Homo sapiens CDK2, Cyclin-dependent kinase 2 (entries 1 to 260 of 781)

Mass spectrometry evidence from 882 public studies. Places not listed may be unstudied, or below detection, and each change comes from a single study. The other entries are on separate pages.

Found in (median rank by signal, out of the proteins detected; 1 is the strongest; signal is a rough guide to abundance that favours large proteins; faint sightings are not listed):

  MNT-1 cells  rank 170 of 5800 (2 studies, 67 to 260)
  SK-MEL-239 cells  rank 320 of 4700 (1 study)
  K029A cells  rank 430 of 6600 (1 study)
  OMM2.5 cells  rank 320 of 3400 (1 study)
  blood  rank 350 of 3400 (1 study)
  1321N1 cells  rank 660 of 11000 (1 study)
  Flp-In T-REx 293 cells  rank 590 of 8300 (1 study)
  SK-MEL-28 cells  rank 600 of 7000 (2 studies, 420 to 780)
  SK-MEL-2 cells  rank 700 of 8000 (1 study)
  PNT1A cells  rank 580 of 5300 (1 study)
  cervical squamous cell carcinoma cells  rank 640 of 6300 (1 study)
  UPMM2 cells  rank 440 of 3000 (1 study)
  lymphoma cell lines  rank 790 of 9100 (1 study)
  DKFZ-BT40 cells  rank 620 of 5600 (1 study)
  NCI-H660 cells  rank 860 of 9500 (1 study)
  UPMM3 cells  rank 520 of 3200 (1 study)
  EA.hy926 cells  rank 810 of 7900 (2 studies, 640 to 980)
  UPMD2 cells  rank 530 of 3200 (1 study)
  SU-DIPGXIII cells  rank 480 of 2600 (1 study)
  HUVEC-CS cells  rank 760 of 5900 (1 study)
  92-1 cells  rank 540 of 2900 (1 study)
  DKFZ-BT66 cells  rank 760 of 5700 (1 study)
  SCC13 cells  rank 680 of 4400 (1 study)
  HEK293A cells  rank 680 of 4400 (1 study)
  MEL202 R625G-DEG cells  rank 920 of 7900 (1 study)
  293T cells (Homo sapiens with Severe acute respiratory syndrome coronavirus 2)  rank 940 of 7600 (1 study)
  MDA-MB-231-LM2 cells  rank 840 of 5600 (1 study)
  A2780 cells  rank 1000 of 7300 (3 studies, 780 to 2100)
  LX-2 cells  rank 1000 of 7300 (2 studies, 420 to 1600)
  telencephalic organoids  rank 920 of 5900 (1 study)
  QBI-293 cells  rank 1000 of 7000 (1 study)
  HMy2.C1R cells  rank 1100 of 7700 (1 study)
  Flp-In 293 cells  rank 1100 of 7700 (1 study)
  temporal lobe  rank 790 of 3800 (1 study)
  glioma stem cells  rank 1100 of 7000 (3 studies, 1000 to 2600)
  neural stem cells  rank 1200 of 8400 (2 studies, 940 to 1500)
  KM12SM cells  rank 1100 of 6700 (1 study)
  CD8+ CAR-T cells  rank 1100 of 6400 (1 study)
  CD4+ T cells  rank 1200 of 7700 (3 studies, 890 to 2000)
  AC16 cells  rank 1100 of 6500 (2 studies, 820 to 1400)
  WM-266-4 cells  rank 710 of 2500 (1 study)
  293T cells  rank 1100 of 5400 (2 studies, 940 to 1200)
  NCI-H23 cells  rank 1100 of 5400 (2 studies, 740 to 1400)
  EGI-1 cells  rank 1100 of 5800 (1 study)
  T-REx-293 cells  rank 1200 of 7100 (2 studies, 1200 to 1300)
  OMM2.3 cells  rank 860 of 3300 (1 study)
  Panc 10.05 cells  rank 1100 of 5500 (1 study)
  HPB-ALL cells  rank 870 of 3200 (1 study)
  OECM-1 cells  rank 1300 of 6700 (1 study)
  occipital cortex  rank 980 of 3800 (1 study)
  DU145 cells  rank 1200 of 6200 (2 studies, 980 to 1500)
  Jurkat cells  rank 1200 of 5600 (19 studies, middle half 1000 to 1500)
  WM239A cells  rank 1400 of 7200 (1 study)
  AMO-1 cells  rank 1200 of 5300 (1 study)
  ALL-SIL cells  rank 920 of 3300 (1 study)
  AGS cells  rank 1200 of 5300 (3 studies, 990 to 2000)
  cultured cancer cells  rank 1500 of 8300 (1 study)
  MOLT-4 cells  rank 1200 of 5600 (2 studies, 770 to 1700)
  trophectoderm-like cells  rank 1500 of 8600 (1 study)
  HLE-B3 cells  rank 1100 of 4600 (1 study)
  red blood cells  rank 480 of 840 (3 studies, 440 to 490)
  Merkel cell carcinoma xenograft tumor (Homo sapiens with Mus musculus)  rank 1700 of 11000 (1 study)
  CD4+ CAR-T cells  rank 1200 of 5100 (1 study)
  Ishikawa cells  rank 1200 of 5400 (2 studies, 1100 to 1400)
  placenta barrier model  rank 1400 of 7000 (1 study)
  Huh7 cells (Homo sapiens with Severe acute respiratory syndrome coronavirus 2)  rank 1500 of 7600 (1 study)
  colon cancer cells  rank 1300 of 6100 (1 study)
  HSB-2 cells  rank 980 of 3300 (1 study)
  451Lu cells  rank 1100 of 4000 (1 study)
  T-ALL cells  rank 1500 of 7500 (1 study)
  HEL cells  rank 1300 of 5500 (1 study)
  K562 cells  rank 1300 of 6000 (22 studies, middle half 980 to 2000)
  JeKo-1 cells  rank 1300 of 5500 (1 study)
  hematopoietic stem cells  rank 1000 of 3500 (1 study)
  KM12 cells  rank 1400 of 6700 (1 study)
  reticulocytes  rank 600 of 1200 (1 study)
  osteosarcoma cells  rank 1500 of 7100 (1 study)
  prostate cancer cells  rank 1600 of 8400 (2 studies, 1300 to 1900)
  A375R cells  rank 1300 of 5600 (1 study)
  HaCaT cells  rank 1600 of 8400 (3 studies, 1500 to 2100)
  PeTa cells  rank 1100 of 3700 (1 study)
  KARPAS-45 cells  rank 1000 of 3400 (1 study)
  U2OS cells  rank 1300 of 5400 (17 studies, middle half 1200 to 1700)
  neural progenitor cells  rank 1500 of 7300 (3 studies, 1100 to 4200)
  H460 cells  rank 1500 of 6500 (1 study)
  astrocytes  rank 880 of 2400 (1 study)
  CCRF-CEM cells  rank 1100 of 3600 (1 study)
  OE33 cells  rank 1200 of 4600 (2 studies, 700 to 1800)
  GSC456 glioblastoma stem cells  rank 1500 of 7000 (1 study)
  COR-L24 cells  rank 1700 of 8500 (1 study)
  giant cell tumor of bone cells  rank 1500 of 7000 (1 study)
  pancreatic stellate cells  rank 1200 of 4200 (1 study)
  SW480 cells  rank 1500 of 6700 (8 studies, middle half 1300 to 1700)
  JJN-3 cells  rank 1700 of 8400 (1 study)
  melanoma  rank 1600 of 7300 (3 studies, 520 to 2300)
  HMC3 cells  rank 1700 of 8100 (2 studies, 580 to 2800)
  Huh7 cells  rank 1600 of 7500 (8 studies, middle half 1300 to 2600)
  CaOV3 cells  rank 1300 of 5000 (1 study)
  Patu-T cells  rank 980 of 2800 (1 study)
  LM3 cells  rank 1400 of 5300 (1 study)
  A1847 cells  rank 1200 of 4400 (1 study)
  HEK293 cells  rank 1500 of 5900 (49 studies, middle half 1100 to 1700)
  LOUCY cells  rank 1200 of 3600 (1 study)
  HEK293T cells  rank 1400 of 5200 (47 studies, middle half 1000 to 1800)
  PEER cells  rank 1100 of 3400 (1 study)
  RKO cells  rank 1400 of 5200 (9 studies, middle half 1100 to 1800)
  P12-ICHIKAWA cells  rank 1100 of 3300 (1 study)
  A549 cells (Homo sapiens with Influenza B virus)  rank 1400 of 5300 (1 study)
  CHLA-266 cells  rank 1000 of 2700 (1 study)
  BT-474 cells  rank 1500 of 5800 (4 studies, 1200 to 1700)
  KM12C cells  rank 1600 of 6800 (1 study)
  SUP-T1 cells  rank 1000 of 2700 (2 studies)
  cancer cell lines  rank 1600 of 6900 (2 studies, 890 to 2400)
  MD55A3 cells  rank 1700 of 7700 (1 study)
  Panc-1 cells  rank 1600 of 6200 (6 studies, 1100 to 3100)
  22Rv1 cells  rank 1400 of 5100 (8 studies, middle half 1000 to 1700)
  Ewing sarcoma cells  rank 1700 of 7300 (1 study)
  HEK293 Flp-In cells  rank 1800 of 8400 (1 study)
  fibroblasts (Homo sapiens with Human betaherpesvirus 5)  rank 1700 of 6900 (1 study)
  MOLT-16 cells  rank 1200 of 3400 (1 study)
  OPM-2 cells  rank 1800 of 8100 (1 study)
  1BR3-hTERT cells  rank 1700 of 7400 (1 study)
  HCC1937 cells  rank 1300 of 4100 (1 study)
  OCI-Ly1 cells  rank 1800 of 7900 (1 study)
  HL-60 cells  rank 1500 of 5400 (5 studies, 1100 to 2200)
  ML-2 cells  rank 1600 of 5800 (1 study)
  TEX cells  rank 1700 of 6800 (1 study)
  teratoma  rank 1200 of 3400 (1 study)
  Huh1 cells  rank 1600 of 5900 (2 studies, 1500 to 1600)
  glioblastoma stem cells  rank 1200 of 3400 (1 study)
  SW1990 cells  rank 1700 of 7000 (1 study)
  PSN1 cells  rank 2000 of 8900 (1 study)
  parietal cortex  rank 1300 of 3700 (1 study)
  NCI-H929 cells  rank 1900 of 8500 (1 study)
  T24 cells  rank 1400 of 4400 (4 studies, 720 to 2100)
  MRC-5 cells  rank 1200 of 3500 (1 study)
  A673 cells  rank 1600 of 5900 (2 studies, 1100 to 2100)
  HFE145 cells  rank 1000 of 2400 (1 study)
  hepatic progenitor cells  rank 1200 of 3400 (1 study)
  MDA-MB-415 cells  rank 1300 of 4000 (1 study)
  T2 cells  rank 1500 of 4700 (1 study)
  SKOV3-IP1 cells  rank 1700 of 6300 (1 study)
  NALM-6 cells  rank 1900 of 8100 (1 study)
  HAP1 cells  rank 1800 of 7000 (10 studies, middle half 1600 to 2100)
  C-28/I2 cells  rank 1300 of 3800 (1 study)
  IGROV1 cells  rank 1600 of 5200 (1 study)
  LPS141 cells  rank 2000 of 8200 (1 study)
  A375 cells  rank 1700 of 6000 (13 studies, middle half 1200 to 2200)
  U-87 MG cells  rank 1900 of 7900 (2 studies, 1100 to 2800)
  LS1034 cells  rank 1900 of 7900 (1 study)
  iPSC-derived retinal pigment epithelium  rank 1900 of 7600 (1 study)
  OVCAR-8 cells  rank 1700 of 6000 (3 studies, 1100 to 2200)
  UM-UC-3 cells  rank 1600 of 5200 (1 study)
  H1299 cells  rank 1900 of 7300 (3 studies, 1500 to 2500)
  SK-MEL-147 cells  rank 2000 of 8000 (1 study)
  trophoblast stem cells  rank 1600 of 5200 (2 studies, 1300 to 1900)
  Mast97 cells  rank 2100 of 8700 (1 study)
  HT-29 cells  rank 1900 of 7500 (5 studies, 1400 to 4600)
  Burkitt lymphoma tumor  rank 1500 of 4900 (1 study)
  HCT116 cells  rank 1600 of 5400 (31 studies, middle half 1500 to 2100)
  fibroblasts  rank 1900 of 7300 (3 studies, 1500 to 2400)
  bone marrow reticulocytes  rank 940 of 1700 (1 study)
  WPMY-1 cells  rank 1200 of 3100 (1 study)
  stem cell-derived cerebral organoids  rank 1700 of 5600 (1 study)
  KYSE-270 cells  rank 2000 of 8300 (1 study)
  SiHa cells (Homo sapiens with Human papillomavirus type 16)  rank 1400 of 3900 (1 study)
  H292 cells  rank 930 of 1700 (1 study)
  fibroblasts (Homo sapiens with Murine respirovirus)  rank 1900 of 7300 (1 study)
  BLM cells  rank 2000 of 7700 (1 study)
  HaCaT cells (Homo sapiens with Human alphaherpesvirus 1)  rank 1700 of 5800 (1 study)
  H441 cells  rank 2000 of 7600 (3 studies, 1800 to 2700)
  MOLM-13 cells  rank 1700 of 5800 (3 studies, 1200 to 3100)
  melanoma tumor  rank 1200 of 2700 (1 study)
  T47D cells  rank 1500 of 4300 (8 studies, middle half 1300 to 2100)
  KM12L4a cells  rank 1700 of 5600 (1 study)
  Huh7 cells (Homo sapiens with MERS coronavirus)  rank 1900 of 6900 (1 study)
  MFM223 and MDA-MB-231 cells  rank 2000 of 6900 (1 study)
  JHOC-5 cells  rank 2000 of 6900 (2 studies, 1900 to 2100)
  LP-1 cells  rank 2100 of 8100 (1 study)
  mobilized peripheral blood CD34+ cells  rank 2200 of 8300 (1 study)
  Huh7 cells (Homo sapiens with SARS coronavirus)  rank 1900 of 6500 (1 study)
  WaGa cells (Homo sapiens with Merkel cell polyomavirus)  rank 1500 of 4200 (1 study)
  RS4;11 cells  rank 1800 of 5800 (1 study)
  NLF cells  rank 1400 of 3600 (1 study)
  HMEC-1 cells  rank 1400 of 3300 (1 study)
  D283 Med cells  rank 2300 of 9600 (1 study)
  dermal microvascular endothelial cells  rank 2000 of 6700 (2 studies, 1100 to 2800)
  Caco-2 cells  rank 1800 of 5200 (5 studies, 1500 to 3700)
  U1 cells (Homo sapiens with Human immunodeficiency virus 1)  rank 2000 of 6400 (1 study)
  leukemic stem/progenitor cells  rank 2200 of 7800 (1 study)
  RD cells  rank 2200 of 7700 (2 studies, 1400 to 2900)
  A431 cells  rank 1900 of 6200 (4 studies, 1200 to 3000)
  chronic lymphocytic leukemia cells  rank 1400 of 3000 (1 study)
  EBC-1 cells  rank 2100 of 7100 (1 study)
  HFE cells  rank 1000 of 1700 (1 study)
  C1R cells  rank 1200 of 2200 (1 study)
  Hep3B2.1-7 cells  rank 2000 of 6600 (1 study)
  TIG-3 cells  rank 2000 of 6700 (1 study)
  SH-SY5Y cells  rank 2200 of 7500 (13 studies, middle half 1600 to 2400)
  MDA-MB-468 cells  rank 2000 of 6200 (4 studies, 1800 to 2800)
  MCF-7 cells  rank 1800 of 5200 (26 studies, middle half 1400 to 2100)
  iPSC-derived astrocytes (Homo sapiens with JC polyomavirus)  rank 2200 of 7600 (1 study)
  CD8+ T cells  rank 1400 of 2900 (1 study)
  NCI-H2030 cells  rank 2000 of 6500 (2 studies, 1900 to 2200)
  MAST109 cells  rank 2400 of 8700 (1 study)
  SD-1 cells  rank 1900 of 5700 (1 study)
  HFFF-TERT fibroblasts (Homo sapiens with Vaccinia virus)  rank 2100 of 6900 (2 studies, 1600 to 2700)
  T cells  rank 1700 of 4200 (6 studies, 1100 to 2700)
  SUM159PT cells  rank 1900 of 5600 (5 studies, 690 to 2800)
  SaOS-2 cells  rank 1900 of 5400 (2 studies, 1600 to 2200)
  DLD-1 cells  rank 1800 of 4600 (7 studies, 1400 to 2700)
  IMR-90 cells  rank 2300 of 7500 (1 study)
  U251 cells  rank 2100 of 6600 (2 studies, 620 to 3600)
  THP-1 cells  rank 2000 of 5900 (12 studies, middle half 1400 to 2300)
  HK-2 cells  rank 1800 of 4600 (2 studies, 930 to 2700)
  MCF10A cells  rank 2300 of 7200 (5 studies, 2100 to 2500)
  NCI-H1975 cells  rank 2000 of 5500 (2 studies, 1300 to 2600)
  imBMEP-A cells  rank 1600 of 3500 (1 study)
  LN-229 cells  rank 1400 of 2900 (1 study)
  VCaP cells  rank 2100 of 6300 (2 studies, 1600 to 2600)
  Huh7 xenograft tumor (Homo sapiens with Mus musculus)  rank 1800 of 4400 (1 study)
  SNU-423 cells  rank 2200 of 6600 (1 study)
  lymphoblastoid cells  rank 1600 of 3600 (2 studies)
  induced pluripotent stem cells  rank 2400 of 7700 (14 studies, middle half 1900 to 2700)
  Caki-1 cells  rank 1600 of 3400 (1 study)
  PL-21 cells  rank 2100 of 5700 (1 study)
  Ramos cells  rank 2000 of 5500 (4 studies, 1800 to 2100)
  AML cells  rank 2000 of 5700 (3 studies, 1300 to 2500)
  Ewing sarcoma xenograft tumors (Homo sapiens with Mus musculus)  rank 2000 of 5600 (1 study)
  RPTEC/TERT1 cells  rank 1700 of 4000 (1 study)
  UT-7 cells  rank 2100 of 5900 (1 study)
  appendix  rank 1200 of 2000 (1 study)
  MEG-01 cells  rank 2400 of 7300 (2 studies, 1800 to 2900)
  breast tumor  rank 1800 of 4400 (4 studies, 530 to 3200)
  neuroblastoma cells  rank 1700 of 3800 (1 study)
  Expi293F cells  rank 1600 of 3400 (1 study)
  MKL-1 cells (Homo sapiens with Merkel cell polyomavirus)  rank 1700 of 3900 (1 study)
  HFFF-TERT fibroblasts  rank 2300 of 6900 (2 studies, 1600 to 3000)
  MDA-MB-231 cells  rank 2000 of 5100 (27 studies, middle half 1600 to 2300)
  HPAC cells  rank 1800 of 4300 (2 studies, 1700 to 2000)
  MM.1S cells  rank 2100 of 5600 (8 studies, middle half 2000 to 2800)
  platelets  rank 1600 of 3100 (2 studies, 1000 to 2100)
  THP-1 cells (Homo sapiens with Semliki Forest virus)  rank 2000 of 4900 (1 study)
  iPS cells  rank 2400 of 7100 (2 studies, 1900 to 2900)
  PLB-985 cells  rank 2200 of 5900 (1 study)
  SU.86.86 cells  rank 2500 of 7900 (1 study)
  BeWo b30 cells  rank 1800 of 4000 (1 study)
  IMR-32 cells  rank 1600 of 3200 (1 study)
  SW620 cells  rank 2300 of 6700 (4 studies, 1100 to 2700)
  TT cells  rank 2600 of 8100 (1 study)
  glioblastoma cells  rank 2400 of 6800 (4 studies, 1200 to 3500)
  A549 cells (Homo sapiens with Influenza A virus)  rank 2400 of 7100 (4 studies, 1700 to 4100)
  SW1463 cells  rank 2700 of 8600 (1 study)
  GP2d cells  rank 2300 of 6200 (1 study)
  activated CD4+ T cells  rank 1700 of 3400 (1 study)
  GAMG cells  rank 2400 of 7000 (2 studies, 2100 to 2700)
  luminal progenitor cells  rank 2200 of 5800 (1 study)
  A549 cells (Homo sapiens with Human adenovirus C serotype 5)  rank 2200 of 5600 (1 study)
  MelJuSo cells  rank 2100 of 5000 (2 studies, 1700 to 2500)
  tumor pericytes  rank 2200 of 5600 (1 study)